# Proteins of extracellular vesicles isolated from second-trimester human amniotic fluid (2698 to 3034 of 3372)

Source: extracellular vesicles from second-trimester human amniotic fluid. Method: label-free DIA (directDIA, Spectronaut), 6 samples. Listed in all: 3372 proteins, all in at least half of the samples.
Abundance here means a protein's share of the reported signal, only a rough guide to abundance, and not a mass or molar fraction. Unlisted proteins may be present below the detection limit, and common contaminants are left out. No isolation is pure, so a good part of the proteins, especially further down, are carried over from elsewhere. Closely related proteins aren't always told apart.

gene_name	protein	share (ppm)	usual_location
UBFD1	Ubiquitin domain-containing protein UBFD1	6.2	
ARL14	ADP-ribosylation factor-like protein 14	6.2	cytoplasmic vesicle
PPIL1	Peptidyl-prolyl cis-trans isomerase-like 1	6.2	nucleus
AP1M1	AP-1 complex subunit mu-1	6.1	Golgi and cytoplasmic vesicle
RHOD	Rho-related GTP-binding protein RhoD	6.1	cell membrane and early endosome
FBLN5	Fibulin-5	6.1	secreted and extracellular space
VWA1	von Willebrand factor A domain-containing protein 1	6.1	secreted and extracellular space
IGHM	Immunoglobulin heavy constant mu	6.1	secreted and cell membrane
B3GALT5	Beta-1,3-galactosyltransferase 5	6.1	Golgi
GUK1	Guanylate kinase	6.1	photoreceptor inner segment and cytoplasm
CBLC	E3 ubiquitin-protein ligase CBL-C	6.1	
GLG1	Golgi apparatus protein 1	6	Golgi and cytoplasm
PPP2R5E	Serine/threonine-protein phosphatase 2A 56 kDa regulatory subunit epsilon isoform	6	cytoplasm
GOLPH3	Golgi phosphoprotein 3	6	Golgi and mitochondrion
TNK2	Activated CDC42 kinase 1	6	cell membrane and nucleus
HERC4	Probable E3 ubiquitin-protein ligase HERC4	6	cytoplasm and cytosol
STYK1	Tyrosine-protein kinase STYK1	6	membrane
CSNK2A2	Casein kinase II subunit alpha'	6	nucleus and cytoplasm
XPOT	Exportin-T	6	nucleus and cytoplasm
PIK3R1	Phosphatidylinositol 3-kinase regulatory subunit alpha	6	
RTN4	Reticulon-4	6	endoplasmic reticulum and cell membrane
ABCC4	ATP-binding cassette sub-family C member 4	6	basolateral cell membrane and apical cell membrane
DNAAF5	Dynein axonemal assembly factor 5	5.9	cytoplasm and dynein axonemal particle
PGGT1B	Geranylgeranyl transferase type-1 subunit beta	5.9	
USP24	Ubiquitin carboxyl-terminal hydrolase 24	5.9	
COMMD3	COMM domain-containing protein 3	5.9	cytoplasm and nucleus
PLEK2	Pleckstrin-2	5.9	cell projection and lamellipodium membrane
IGLV3-21	Immunoglobulin lambda variable 3-21	5.9	secreted and cell membrane
HYAL1	Hyaluronidase-1	5.9	secreted and lysosome
ENTPD6	Ectonucleoside triphosphate diphosphohydrolase 6	5.9	Golgi and secreted
SMC3	Structural maintenance of chromosomes protein 3	5.9	nucleus and chromosome
CRYAB	Alpha-crystallin B chain	5.9	cytoplasm and nucleus
TUBG1/TUBG2	Tubulin gamma-1 chain	5.9	cytoplasm and cytoskeleton
PDIA4	Protein disulfide-isomerase A4	5.9	endoplasmic reticulum and melanosome
PALM2AKAP2	PALM2-AKAP2 fusion protein	5.9	apical cell membrane
ATP6AP2	Renin receptor	5.8	endoplasmic reticulum and lysosome
PHLPP2	PH domain leucine-rich repeat-containing protein phosphatase 2	5.8	cytoplasm and membrane
TPST2	Protein-tyrosine sulfotransferase 2	5.8	Golgi
CDC42EP1	Cdc42 effector protein 1	5.8	endomembrane system and cytoplasm
HDLBP	Vigilin	5.8	cytoplasm and nucleus
MAN1B1	Endoplasmic reticulum mannosyl-oligosaccharide 1,2-alpha-mannosidase	5.8	endoplasmic reticulum
AP3M1	AP-3 complex subunit mu-1	5.8	Golgi and cytoplasmic vesicle membrane
WDR11	WD repeat-containing protein 11	5.8	cytoplasm and cytoskeleton
RABL6	Rab-like protein 6	5.8	cytoplasm and nucleus
ACY3	N-acyl-aromatic-L-amino acid amidohydrolase (carboxylate-forming)	5.8	apical cell membrane and cytoplasm
JOSD2	Josephin-2	5.7	cytoplasm and cytosol
PPT1	Palmitoyl-protein thioesterase 1	5.7	lysosome and secreted
IFT56	Intraflagellar transport protein 56	5.7	cell projection and cilium
SLC39A6	Zinc transporter ZIP6	5.7	cell membrane and cell projection
SH3GLB1	Endophilin-B1	5.7	cytoplasm and Golgi
RPS19	Small ribosomal subunit protein eS19	5.7	cytoplasm and nucleus
EEFSEC	Selenocysteine-specific elongation factor	5.7	cytoplasm and nucleus
PKP2	Plakophilin-2	5.7	nucleus and cell junction
CDK18	Cyclin-dependent kinase 18	5.7	
UBXN1	UBX domain-containing protein 1	5.7	cytoplasm
CPN1	Carboxypeptidase N catalytic chain	5.7	secreted and extracellular space
SDR9C7	Short-chain dehydrogenase/reductase family 9C member 7	5.6	cytoplasm
STK4	Serine/threonine-protein kinase 4	5.6	cytoplasm and nucleus
MRI1	Methylthioribose-1-phosphate isomerase	5.6	nucleus and cytoplasm
BSPRY	B box and SPRY domain-containing protein	5.6	cytoplasm and membrane
XRCC5	X-ray repair cross-complementing protein 5	5.6	nucleus and nucleolus
LAMTOR1	Ragulator complex protein LAMTOR1	5.6	lysosome and late endosome membrane
DDX17	Probable ATP-dependent RNA helicase DDX17	5.6	nucleus and nucleolus
SNX15	Sorting nexin-15	5.6	cytoplasm and membrane
SIGMAR1	Sigma non-opioid intracellular receptor 1	5.6	nucleus and cytoplasmic vesicle
DAG1	Dystroglycan 1	5.6	secreted and extracellular space
ANXA9	Annexin A9	5.6	
NCALD	Neurocalcin-delta	5.6	
ADGRF5	Adhesion G protein-coupled receptor F5	5.5	cell membrane
PI4K2A	Phosphatidylinositol 4-kinase type 2-alpha	5.5	Golgi and membrane raft
LOXL2	Lysyl oxidase homolog 2	5.5	secreted and extracellular space
GYG1	Glycogenin-1	5.5	cytoplasm and nucleus
LTF	Lactotransferrin	5.5	secreted and cytoplasmic granule
F13A1	Coagulation factor XIII A chain	5.5	cytoplasm and secreted
BID	BH3-interacting domain death agonist	5.5	cytoplasm and mitochondrion
TRIM29	Tripartite motif-containing protein 29	5.5	cytoplasm and lysosome
GAPVD1	GTPase-activating protein and VPS9 domain-containing protein 1	5.5	membrane and endosome
XPO7	Exportin-7	5.4	cytoplasm and nucleus
RTRAF	RNA transcription, translation and transport factor protein	5.4	nucleus and cytoplasm
SHOC2	Leucine-rich repeat protein SHOC-2	5.4	cytoplasm and nucleus
ATP2B2	Plasma membrane calcium-transporting ATPase 2	5.4	cell membrane and synapse
SPNS1	Protein spinster homolog 1	5.4	lysosome and mitochondrion
SSC5D	Soluble scavenger receptor cysteine-rich domain-containing protein SSC5D	5.3	secreted and cytoplasm
ARMH3	Armadillo-like helical domain-containing protein 3	5.3	Golgi and cytoplasm
PDGFRB	Platelet-derived growth factor receptor beta	5.3	cell membrane and cytoplasmic vesicle
VIM	Vimentin	5.3	cytoplasm and cytoskeleton
CLINT1	Clathrin interactor 1	5.3	cytoplasm and perinuclear region
PANK4	4'-phosphopantetheine phosphatase	5.3	cytoplasm
SRP9	Signal recognition particle 9 kDa protein	5.3	cytoplasm
PSMB3	Proteasome subunit beta type-3	5.3	cytoplasm and nucleus
GAREM1	GRB2-associated and regulator of MAPK protein 1	5.3	
SH3KBP1	SH3 domain-containing kinase-binding protein 1	5.2	cytoplasm and cytoskeleton
CCDC80	Coiled-coil domain-containing protein 80	5.2	secreted and extracellular space
RELA	Transcription factor p65	5.2	nucleus and cytoplasm
UBE2L6	Ubiquitin/ISG15-conjugating enzyme E2 L6	5.2	
BCAS1	Breast carcinoma-amplified sequence 1	5.2	cytoplasm
SCYL2	SCY1-like protein 2	5.2	cytoplasmic vesicle and clathrin-coated vesicle
PIP5K1C	Phosphatidylinositol 4-phosphate 5-kinase type-1 gamma	5.2	cell membrane and endomembrane system
RND3	Rho-related GTP-binding protein RhoE	5.2	Golgi
TBCB	Tubulin-folding cofactor B	5.2	cytoplasm and cytoskeleton
PRKCH	Protein kinase C eta type	5.2	cytoplasm
IFT20	Intraflagellar transport protein 20 homolog	5.1	Golgi and cytoplasm
LAMB2	Laminin subunit beta-2	5.1	secreted and extracellular space
TOR1B	Torsin-1B	5.1	endoplasmic reticulum and nucleus
ABCA5	Cholesterol transporter ABCA5	5.1	Golgi and lysosome
RILPL2	RILP-like protein 2	5.1	cytoplasm and cytosol
STAT5B	Signal transducer and activator of transcription 5B	5.1	cytoplasm and nucleus
PPP2R5C	Serine/threonine-protein phosphatase 2A 56 kDa regulatory subunit gamma isoform	5.1	nucleus and chromosome
TFR2	Transferrin receptor protein 2	5.1	cell membrane and cytoplasm
TRHDE	Thyrotropin-releasing hormone-degrading ectoenzyme	5.1	membrane
EPB41L1	Band 4.1-like protein 1	5.1	cytoplasm and cytoskeleton
PPM1A	Protein phosphatase 1A	5.1	nucleus and cytoplasm
HSPA13	Heat shock 70 kDa protein 13	5.1	microsome and endoplasmic reticulum
FARP1	FERM, ARHGEF and pleckstrin domain-containing protein 1	5.1	cell membrane and synapse
OSBPL3	Oxysterol-binding protein-related protein 3	5.1	endoplasmic reticulum and cytoplasm
CBLIF	Cobalamin binding intrinsic factor	5	secreted
DYNC2I2	Cytoplasmic dynein 2 intermediate chain 2	5	cytoplasm and cytoskeleton
PSMD10	26S proteasome non-ATPase regulatory subunit 10	5	cytoplasm and nucleus
ZYX	Zyxin	5	cytoplasm and cytoskeleton
SUCLG1	Succinate--CoA ligase [ADP/GDP-forming] subunit alpha, mitochondrial	5	mitochondrion
SERPINH1	Serpin H1	5	endoplasmic reticulum
SERPINB13	Serpin B13	5	cytoplasm
TAC3	Tachykinin-3	5	secreted
DNAJC7	DnaJ homolog subfamily C member 7	5	cytoplasm and nucleus
ATG7	Ubiquitin-like modifier-activating enzyme ATG7	5	cytoplasm and preautophagosomal structure
SKIC2	Superkiller complex protein 2	5	nucleus and cytoplasm
ARPC5L	Actin-related protein 2/3 complex subunit 5-like protein	5	cytoplasm and cytoskeleton
A0A1X7SC74		5	
PGM2L1	Glucose 1,6-bisphosphate synthase	5	cytoplasm and cytosol
SLC28A2	Sodium/nucleoside cotransporter 2	5	membrane and apicolateral cell membrane
NMT1	Glycylpeptide N-tetradecanoyltransferase 1	5	cytoplasm and cytosol
RAB3IL1	Guanine nucleotide exchange factor for Rab-3A	5	
TBCD	Tubulin-specific chaperone D	5	
ANKRD13D	Ankyrin repeat domain-containing protein 13D	4.9	cell membrane and late endosome
ITGAL	Integrin alpha-L	4.9	cell membrane
IGLV3-25/IGLV3-27	Immunoglobulin lambda variable 3-25	4.9	secreted and cell membrane
SLC1A3	Excitatory amino acid transporter 1	4.9	cell membrane
LAD1	Ladinin-1	4.9	secreted and extracellular space
RPL37A	Large ribosomal subunit protein eL43	4.9	cytoplasm
FARSA	Phenylalanine--tRNA ligase alpha subunit	4.9	cytoplasm
RPL30	Large ribosomal subunit protein eL30	4.9	cytoplasm
RASSF5	Ras association domain-containing protein 5	4.9	cytoplasm and cytoskeleton
OCC1	Overexpressed in colon carcinoma 1 protein	4.9	
SERPINB5	Serpin B5	4.8	secreted and extracellular space
ACVR2A	Activin receptor type-2A	4.8	cell membrane
MAP4K3	Mitogen-activated protein kinase kinase kinase kinase 3	4.8	
IGLV1-51	Immunoglobulin lambda variable 1-51	4.8	secreted and cell membrane
HLA-B	HLA class I histocompatibility antigen, B alpha chain	4.8	cell membrane and endoplasmic reticulum
PRKAR2B	cAMP-dependent protein kinase type II-beta regulatory subunit	4.8	cytoplasm and cell membrane
NADSYN1	Glutamine-dependent NAD(+) synthetase	4.8	
ANKIB1	Ankyrin repeat and IBR domain-containing protein 1	4.8	
NDUFV1	NADH dehydrogenase [ubiquinone] flavoprotein 1, mitochondrial	4.8	mitochondrion
DENND2D	DENN domain-containing protein 2D	4.8	cytoplasm
ELMO2	Engulfment and cell motility protein 2	4.8	cytoplasm and cytosol
WDR45	WD repeat domain phosphoinositide-interacting protein 4	4.8	preautophagosomal structure and cytoplasm
PIK3CB	Phosphatidylinositol 4,5-bisphosphate 3-kinase catalytic subunit beta isoform	4.7	cytoplasm and nucleus
TPD52	Tumor protein D52	4.7	
CHKB	Choline/ethanolamine kinase	4.7	
PLEKHA7	Pleckstrin homology domain-containing family A member 7	4.7	cell junction and adherens junction
PSMB7	Proteasome subunit beta type-7	4.7	cytoplasm and nucleus
PHLDA3	Pleckstrin homology-like domain family A member 3	4.7	cytoplasm and membrane
GPC6	Glypican-6	4.7	cell membrane and secreted
AKTIP	AKT-interacting protein	4.7	cytoplasm and cell membrane
CAMK1D	Calcium/calmodulin-dependent protein kinase type 1D	4.7	cytoplasm and nucleus
AP3D1	AP-3 complex subunit delta-1	4.7	cytoplasm and Golgi
ASAP2	Arf-GAP with SH3 domain, ANK repeat and PH domain-containing protein 2	4.7	cytoplasm and Golgi
KSR1	Kinase suppressor of Ras 1	4.7	cytoplasm and membrane
NCCRP1	F-box only protein 50	4.6	cytoplasm
CSH1/CSH2	Chorionic somatomammotropin hormone 1	4.6	secreted
CCDC93	Coiled-coil domain-containing protein 93	4.6	early endosome
CASP1	Caspase-1	4.6	cytoplasm and cell membrane
PRTN3	Myeloblastin	4.6	cytoplasmic granule and secreted
RRAGC/RRAGD	Ras-related GTP-binding protein C	4.6	cytoplasm and nucleus
FZD1	Frizzled-1	4.6	cell membrane
ADCY7	Adenylate cyclase type 7	4.6	membrane
POFUT1	GDP-fucose protein O-fucosyltransferase 1	4.6	endoplasmic reticulum
TRIO	Triple functional domain protein	4.6	cytoplasm and cell projection
RHOBTB3	Rho-related BTB domain-containing protein 3	4.6	Golgi
PLD2	Phospholipase D2	4.6	cell membrane
CUL4A	Cullin-4A	4.6	
ACADS	Short-chain specific acyl-CoA dehydrogenase, mitochondrial	4.5	mitochondrion
INPP1	Inositol polyphosphate 1-phosphatase	4.5	
IMPACT	Protein IMPACT	4.5	cytoplasm
NHSL2	NHS-like protein 2	4.5	
SLITRK6	SLIT and NTRK-like protein 6	4.5	cell membrane
GPR35	G-protein coupled receptor 35	4.5	cell membrane
SLC43A3	Equilibrative nucleobase transporter 1	4.5	basolateral cell membrane
SLC7A8	Large neutral amino acids transporter small subunit 2	4.5	cell membrane and basolateral cell membrane
ACTR1B	Beta-centractin	4.5	cytoplasm and cytoskeleton
XIAP	E3 ubiquitin-protein ligase XIAP	4.5	cytoplasm and nucleus
FAIM	Fas apoptotic inhibitory molecule 1	4.5	cytoplasm
FCER1G	High affinity immunoglobulin epsilon receptor subunit gamma	4.5	cell membrane
ZC3H15	Zinc finger CCCH domain-containing protein 15	4.5	cytoplasm and nucleus
CA13	Carbonic anhydrase 13	4.5	
CALCOCO2	Calcium-binding and coiled-coil domain-containing protein 2	4.5	cytoplasm and perinuclear region
BPNT2	Golgi-resident adenosine 3',5'-bisphosphate 3'-phosphatase	4.5	Golgi
DAPP1	Dual adapter for phosphotyrosine and 3-phosphotyrosine and 3-phosphoinositide	4.5	cytoplasm and membrane
AOC1	Diamine oxidase [copper-containing]	4.5	secreted and extracellular space
PRPF19	Pre-mRNA-processing factor 19	4.5	nucleus and nucleoplasm
ELN	Elastin	4.5	secreted and extracellular space
METTL13	eEF1A lysine and N-terminal methyltransferase	4.4	cytoplasm and nucleus
HP1BP3	Heterochromatin protein 1-binding protein 3	4.4	nucleus and chromosome
PGPEP1	Pyroglutamyl-peptidase 1	4.4	cytoplasm
CSPG4	Chondroitin sulfate proteoglycan 4	4.4	cell membrane and apical cell membrane
ARSL	Arylsulfatase L	4.4	Golgi
ASGR2	Asialoglycoprotein receptor 2	4.4	membrane
TGFBR2	TGF-beta receptor type-2	4.4	cell membrane and membrane raft
ABHD17A	Alpha/beta hydrolase domain-containing protein 17A	4.4	cell membrane and endosome membrane
EPHA2	Ephrin type-A receptor 2	4.4	cell membrane and cell projection
KCTD3	BTB/POZ domain-containing protein KCTD3	4.4	cell membrane
ALDH2	Aldehyde dehydrogenase, mitochondrial	4.4	mitochondrion
SEMA7A	Semaphorin-7A	4.4	cell membrane
CGN	Cingulin	4.3	cell junction and tight junction
GALNT5	Polypeptide N-acetylgalactosaminyltransferase 5	4.3	Golgi
SLC35F2	Solute carrier family 35 member F2	4.3	membrane
ALOX12	Polyunsaturated fatty acid lipoxygenase ALOX12	4.3	cytoplasm and cytosol
CHID1	Chitinase domain-containing protein 1	4.3	secreted and lysosome
DLGAP4	Disks large-associated protein 4	4.3	membrane
DRG2	Developmentally-regulated GTP-binding protein 2	4.3	nucleus and cytoplasm
RHBDF1	Inactive rhomboid protein 1	4.3	endoplasmic reticulum and Golgi
RAPGEF2	Rap guanine nucleotide exchange factor 2	4.3	cytoplasm and perinuclear region
SEC24D	Protein transport protein Sec24D	4.3	cytoplasmic vesicle and copii-coated vesicle membrane
NRP1	Neuropilin-1	4.3	secreted and mitochondrion
HSPD1	60 kDa heat shock protein, mitochondrial	4.3	mitochondrion
CROT	Peroxisomal carnitine O-octanoyltransferase	4.3	peroxisome
TMIGD1	Transmembrane and immunoglobulin domain-containing protein 1	4.3	cell membrane and cytoplasm
CLEC11A	C-type lectin domain family 11 member A	4.3	cytoplasm and secreted
SNRNP200	U5 small nuclear ribonucleoprotein 200 kDa helicase	4.2	nucleus
COL11A2	Collagen alpha-2(XI) chain	4.2	
RPIA	Ribose-5-phosphate isomerase	4.2	
LAMA2	Laminin subunit alpha-2	4.2	secreted and extracellular space
CSDE1	Cold shock domain-containing protein E1	4.2	cytoplasm and stress granule
TRAPPC9	Trafficking protein particle complex subunit 9	4.2	Golgi and endoplasmic reticulum
SLC38A7	Sodium-coupled neutral amino acid transporter 7	4.2	lysosome and cell projection
BBS9	Protein PTHB1	4.2	cytoplasm and cytoskeleton
CNOT1	CCR4-NOT transcription complex subunit 1	4.2	cytoplasm and p-body
RABL2A/RABL2B	Rab-like protein 2A	4.2	
DCTD	Deoxycytidylate deaminase	4.2	
TRAPPC10	Trafficking protein particle complex subunit 10	4.2	Golgi
TPST1	Protein-tyrosine sulfotransferase 1	4.2	Golgi
FUOM	Fucose mutarotase	4.2	
SNTN	Sentan	4.2	cell projection and cilium
LSM6	U6 snRNA-associated Sm-like protein LSm6	4.2	cytoplasm and nucleus
PANX1	Pannexin-1	4.1	cell membrane and endoplasmic reticulum
ST6GAL1	Beta-galactoside alpha-2,6-sialyltransferase 1	4.1	Golgi and secreted
FBXO6	F-box only protein 6	4.1	cytoplasm
ATG5	Autophagy protein 5	4.1	cytoplasm and preautophagosomal structure membrane
ZDHHC9	Palmitoyltransferase ZDHHC9	4.1	endoplasmic reticulum and Golgi
SIL1	Nucleotide exchange factor SIL1	4.1	endoplasmic reticulum
FAM83B	Protein FAM83B	4.1	cytoplasm and membrane
MGAT3	Beta-1,4-mannosyl-glycoprotein 4-beta-N-acetylglucosaminyltransferase	4.1	Golgi
GAN	Gigaxonin	4.1	cytoplasm and cytoskeleton
CRBN	Protein cereblon	4.1	cytoplasm and nucleus
BCAT2	Branched-chain-amino-acid aminotransferase, mitochondrial	4.1	mitochondrion
RAB11FIP5	Rab11 family-interacting protein 5	4.1	cytoplasm and recycling endosome membrane
TRADD	Tumor necrosis factor receptor type 1-associated DEATH domain protein	4.1	nucleus and cytoplasm
MYL6B	Myosin light chain 6B	4.1	
PSMD9	26S proteasome non-ATPase regulatory subunit 9	4.1	
PDE8A	High affinity cAMP-specific and IBMX-insensitive 3',5'-cyclic phosphodiesterase 8A	4	
KLHDC8B	Kelch domain-containing protein 8B	4	cytoplasm and midbody
PRDX3	Thioredoxin-dependent peroxide reductase, mitochondrial	4	mitochondrion and cytoplasm
IRS1	Insulin receptor substrate 1	4	cytoplasm and nucleus
PLXNC1	Plexin-C1	4	membrane
CHST15	Carbohydrate sulfotransferase 15	4	Golgi
EFTUD2	116 kDa U5 small nuclear ribonucleoprotein component	4	nucleus
GUSB	Beta-glucuronidase	4	lysosome
CCDC25	Coiled-coil domain-containing protein 25	4	cell membrane and endomembrane system
ARHGAP26	Rho GTPase-activating protein 26	4	endosome membrane and cytoplasm
MAPK9	Mitogen-activated protein kinase 9	4	cytoplasm and nucleus
SVOPL	Putative transporter SVOPL	4	membrane
YAP1	Transcriptional coactivator YAP1	4	cytoplasm and nucleus
FH	Fumarate hydratase, mitochondrial	4	mitochondrion and cytoplasm
HDAC6	Protein deacetylase HDAC6	4	cytoplasm and cytoskeleton
COMMD4	COMM domain-containing protein 4	4	cytoplasm and nucleus
RPLP2	Large ribosomal subunit protein P2	3.9	
CDK5	Cyclin-dependent kinase 5	3.9	cytoplasm and nucleus
SETD3	Actin-histidine N-methyltransferase	3.9	cytoplasm and nucleus
IVL	Involucrin	3.9	cytoplasm
SIRT5	NAD-dependent protein deacylase sirtuin-5, mitochondrial	3.9	mitochondrion and cytoplasm
ARFGEF2	Brefeldin A-inhibited guanine nucleotide-exchange protein 2	3.9	cytoplasm and membrane
DTX3L	E3 ubiquitin-protein ligase DTX3L	3.9	cytoplasm and nucleus
CLIC2	Chloride intracellular channel protein 2	3.9	cytoplasm and membrane
ARHGEF7	Rho guanine nucleotide exchange factor 7	3.9	cell junction and focal adhesion
TLR5	Toll-like receptor 5	3.9	
SLC22A7	Solute carrier family 22 member 7	3.9	
PARP14	Protein mono-ADP-ribosyltransferase PARP14	3.9	nucleus and cytoplasm
SERINC1	Serine incorporator 1	3.9	endoplasmic reticulum
MAPRE2	Microtubule-associated protein RP/EB family member 2	3.8	cytoplasm and cytoskeleton
ITGA9	Integrin alpha-9	3.8	membrane
MBP	Myelin basic protein	3.8	myelin membrane and nucleus
CRACD	Capping protein-inhibiting regulator of actin dynamics	3.8	cytoplasm and cytosol
NIF3L1	NIF3-like protein 1	3.8	cytoplasm and nucleus
RRM2B	Ribonucleoside-diphosphate reductase subunit M2 B	3.8	cytoplasm and nucleus
HNRNPAB	Heterogeneous nuclear ribonucleoprotein A/B	3.8	nucleus and cytoplasm
ROR2	Tyrosine-protein kinase transmembrane receptor ROR2	3.8	cell membrane
CPN2	Carboxypeptidase N subunit 2	3.8	secreted
OSBPL9	Oxysterol-binding protein-related protein 9	3.8	late endosome membrane and Golgi
EXOC6B	Exocyst complex component 6B	3.8	
SEC23B	Protein transport protein Sec23B	3.8	cytoplasmic vesicle and copii-coated vesicle membrane
BTN2A1	Butyrophilin subfamily 2 member A1	3.8	membrane
YBX1	Y-box-binding protein 1	3.7	cytoplasm and nucleus
AIMP2	Aminoacyl tRNA synthase complex-interacting multifunctional protein 2	3.7	cytoplasm and cytosol
VPS18	Vacuolar protein sorting-associated protein 18 homolog	3.7	late endosome membrane and lysosome
HLA-DMB	HLA class II histocompatibility antigen, DM beta chain	3.7	late endosome membrane and lysosome
ULBP3	UL16-binding protein 3	3.7	cell membrane
TGOLN2	Trans-Golgi network integral membrane protein 2	3.7	cell membrane and Golgi
PRSS35	Inactive serine protease 35	3.7	secreted
MYD88	Myeloid differentiation primary response protein MyD88	3.7	cytoplasm and nucleus
THBS3	Thrombospondin-3	3.7	
RAB36	Ras-related protein Rab-36	3.7	Golgi
PRMT5	Protein arginine N-methyltransferase 5	3.7	cytoplasm and nucleus
COMP	Cartilage oligomeric matrix protein	3.7	secreted and extracellular space
IPO4	Importin-4	3.6	cytoplasm and nucleus
GPC4	Glypican-4	3.6	cell membrane and secreted
COL9A1	Collagen alpha-1(IX) chain	3.6	secreted and extracellular space
TBC1D15	TBC1 domain family member 15	3.6	cytoplasm
DYNC2LI1	Cytoplasmic dynein 2 light intermediate chain 1	3.6	Golgi and cytoplasm
SLIT3	Slit homolog 3 protein	3.6	secreted
PDGFD	Platelet-derived growth factor D	3.6	secreted
SGK3	Serine/threonine-protein kinase Sgk3	3.6	cytoplasmic vesicle and early endosome
PPP6C	Serine/threonine-protein phosphatase 6 catalytic subunit	3.6	mitochondrion and cytoplasm
HIBCH	3-hydroxyisobutyryl-CoA hydrolase, mitochondrial	3.5	mitochondrion
NAT1	Arylamine N-acetyltransferase 1	3.5	cytoplasm
PTBP1	Polypyrimidine tract-binding protein 1	3.5	nucleus
OGFR	Opioid growth factor receptor	3.5	cytoplasm and nucleus
MAPKAP1	Target of rapamycin complex 2 subunit MAPKAP1	3.5	cell membrane and endoplasmic reticulum
KLC1	Kinesin light chain 1	3.5	cell projection and growth cone
STRADB	STE20-related kinase adapter protein beta	3.5	nucleus and cytoplasm
AACS	Acetoacetyl-CoA synthetase	3.5	cytoplasm and cytosol
DGAT1	Diacylglycerol O-acyltransferase 1	3.5	endoplasmic reticulum
ST14	Suppressor of tumorigenicity 14 protein	3.5	membrane
MB21D2	Nucleotidyltransferase MB21D2	3.5	
MINPP1	Multiple inositol polyphosphate phosphatase 1	3.5	endoplasmic reticulum and secreted
OPTN	Optineurin	3.5	cytoplasm and perinuclear region
GBP1	Guanylate-binding protein 1	3.5	cytoplasmic vesicle membrane and Golgi
CPXM1	Probable carboxypeptidase X1	3.4	secreted
TCN2	Transcobalamin-2	3.4	secreted